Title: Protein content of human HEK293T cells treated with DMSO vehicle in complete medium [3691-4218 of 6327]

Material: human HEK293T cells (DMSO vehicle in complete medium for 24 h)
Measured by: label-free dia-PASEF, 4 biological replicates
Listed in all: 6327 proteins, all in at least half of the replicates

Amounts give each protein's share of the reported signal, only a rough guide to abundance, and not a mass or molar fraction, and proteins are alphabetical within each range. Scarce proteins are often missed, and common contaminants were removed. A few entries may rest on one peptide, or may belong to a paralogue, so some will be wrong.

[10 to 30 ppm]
ABI2
ABL1
ABT1
ACACA
ACO2
ACP2
ACTR1B
ACYP2
ADGRL2
AFAP1
AHCYL2
AKAP5
AKR7A2
AMD1
AMFR
ANKS6
AP1G1
AP2A2
AP2B1
APEH
APLP2
APOOL
APPL1
ARHGEF12
ARHGEF18
ARL6IP5
ATAD1
ATAD2
ATG13
ATP2B1
ATP6V0D1
AURKB
AXIN1
BANP
BAZ1A
BAZ2A
BCL2L12
BEND3
BICRA
BLOC1S1
BORCS5
BPGM
BRCA2
BRCC3
BZW1
BZW2
C19orf44
CA8
CAB39
CACHD1
CACTIN
CAPN1
CAPN2
CAPNS1
CASP8AP2
CBFA2T2
CBX6
CBY1
CCDC66
CCDC88C
CCNB2
CD19
CD320
CD55
CDC123
CDC34
CDC42EP3
CDC7
CDH1
CDK2
CDKN1A
CENPQ
CENPU
CEP135
CEP164
CEP250
CEP83
CHFR
CHMP2A
CIC
CISD1
CLASP1
CLPB
CNDP2
COG4
COLEC12
COMMD1
COPS6
CORO7
CPD
CPSF2
CRACR2A
CRLF3
CSPG5
CTBP1
CTH
CTIF
CTSV
CUX2
CXorf38
CXXC1
CYB5R3
DCAF6
DCAF7
DCPS
DCTN3
DCTN4
DDOST
DDX24
DDX31
DDX50
DECR1
DENND1A
DENND4C
DHX30
DHX8
DLG1
DNAJC14
DNM1L
DNMT3A
DOCK1
DOCK4
DOCK7
DPH5
DPP3
DRG2
DSN1
E2F3
E2F7
E2F8
ECH1
ECI1
ECPAS
EED
EFHD1
EFNB1
EHD4
EIF2AK4
EIF2B1
EIF2B2
EIPR1
ELF4
ELK1
EMG1
EML1
EML3
EMSY
EPS8
ERI1
ERICH1
ERLIN2
EXOSC1
EYA4
FAAP20
FADD
FAM110B
FAM117A
FAM171A1
FAM199X
FAM76B
FAM83B
FARP2
FLII
FNTA
FOXO4
FUCA2
FUNDC2
FUOM
GALK1
GATAD1
GBF1
GCLC
GEMIN7
GEN1
GFM1
GIT2
GMFG
GNG12
GNPNAT1
GOLM2
GOSR2
GPS1
GSE1
GSK3A
GSN
GSTM2
HADH
HADHA
HASPIN
HCLS1
HGH1
HIBADH
HIGD1A
HILPDA
HK1
HK2
HMBS
HMGCS1
HMGXB4
HOMER2
HOMEZ
HOOK2
HOXA11
HOXA13
HOXA5
HPCAL1
HS1BP3
HSPB8
IFI30
IFNGR1
IGF2BP2
IGSF3
IGSF8
IKBIP
IKZF5
INPP5F
INTS7
IPO11
IPO9
ISCA1
JARID2
JMJD6
JUNB
KANSL1
KAT2A
KDM2B
KHDRBS3
KIAA1549
KIF15
KIFBP
KIFC1
KMT5A
KXD1
L1RE1
LAMTOR3
LAMTOR4
LARP6
LGALSL
LMTK2
LYPLA2
MACROH2A2
MAFF
MAFG
MAP1LC3B2/MAP1LC3B
MARCHF7
MBNL3
MCPH1
MEAK7
MED15
MEF2A
MEF2D
MGARP
MGME1
MIB1
MINDY3
MMP24OS
MNT
MOB1A/MOB1B
MOB4
MPG
MRPL17
MRPL2
MRPL30
MRPL33
MRPL35
MRPL43
MRPL46
MRPL47
MRPS27
MRTO4
MSI1
MT1F
MTCL1
MYO18A
N4BP2L2
NACAD
NAF1
NAGK
NAXE
NCBP2AS2
NECTIN2
NELFB
NFIA
NFXL1
NGDN
NHEJ1
NHLRC2
NKX2-4
NME2P1
NOL6
NPLOC4
NR2C1
NR2C2
NRAS
NRBP1
NRDE2
NRN1
NSDHL
NSMCE3
NSMCE4A
NTMT1
NUBP2
NUDT15
NUP54
NUP58
NUP88
OR4K3
P3H1
PALS2
PAX2
PBK
PBX2
PDCD6
PDXK
PDZD11
PEF1
PEPD
PIP4P1
PITPNA
PITX1
PKP2
PLAA
PLCB3
PLD3
PLEKHO2
PMPCB
PNKP
PNMA8A
POGK
POLR2B
POLR2E
POLR3C
POP7
PPAN
PPP1R12B
PPP1R35
PPP4C
PPP4R1
PRDM10
PREP
PRIM2
PRKAG1
PRKRA
PROSER3
PRPF38B
PRPS2
PRPSAP2
PSMG2
PTPRF
PTPRK
PURA
PURB
R3HCC1
RAB10
RAB1B
RAB21
RAB2A
RABGEF1
RABL3
RAP1B
RAP1GAP
RAP1GDS1
RASAL2
RASEF
RBBP5
RBM20
RC3H1
RDH13
RECQL
RECQL4
RECQL5
REEP4
RELA
RHOB
RIMOC1
RNASEH2B
RNF115
RNF187
RNF213
RNF4
RPAP1
RPAP2
RPIA
RPN2
RPP25L
RRN3
RSBN1
RSU1
RUNX1T1
SALL1
SAR1B
SASS6
SCRN3
SDF2
SEC24D
SEC61G
SEC62
SECISBP2
SELENOH
SENP1
SETD5
SFT2D2
SGO2
SH3BP5
SHB
SHMT1
SHROOM1
SIX5
SLC27A4
SLC2A1
SLC39A14
SLC7A1
SLC9A6
SLF2
SLX4
SMARCA2
SMARCC2
SMG8
SNX11
SNX4
SORBS3
SPAG5
SPARC
SPIN1
SPTLC1
SREBF2
SRPK2
SRSF12
SSBP4
SSR4
STAMBP
STIM2
STK24
STRIP1
STRN
STX5
STX8
SUN1
SUZ12
SYNJ2
SYNJ2BP
TAF11
TAF3
TAX1BP1
TBC1D12
TBL2
TCF4
TDP2
TECR
TEX10
TFE3
TIMM50
TIMMDC1
TK1
TLE4
TLE5
TMED5
TMEM131
TMEM38B
TMOD2
TOMM40
TOMM70
TRAK1
TRAPPC8
TRIM71
TROAP
TSR1
TTC31
TTF1
TUBGCP3
TXNRD1
UBA5
UBAC2
UBALD1
UBE2G1
UBE2G2
UBE3A
UBL7
UBR2
UBR4
UBXN2B
UHRF1
UHRF2
UMPS
UROD
USP11
USP19
USP20
USP25
USP6NL
VAMP2
VMAC
VRK3
WDR25
WDR5
WDR75
WDR83
WWTR1
XPOT
YIPF4
YIPF6
YKT6
ZBTB21
ZBTB33
ZBTB44
ZBTB7A
ZCCHC7
ZCRB1
ZFHX4
ZFP90
ZHX3
ZMAT3
ZNF131
ZNF239
ZNF280D
ZNF397
ZNF404
ZNF436
ZNF446
ZNF511
ZNF516
ZNF526
ZNF574
ZNF581
ZNF608
ZNF618
ZNG1C/ZNG1E
ZNRF2